**Cer 18:2;O/20:0**

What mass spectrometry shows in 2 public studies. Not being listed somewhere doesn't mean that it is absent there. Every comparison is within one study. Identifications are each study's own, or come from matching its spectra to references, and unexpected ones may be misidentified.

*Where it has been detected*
  subcutaneous adipose tissue (Homo sapiens) | 1 study
  visceral adipose tissue (Homo sapiens) | 1 study
  CD8+ T cells (Mus musculus) | 1 study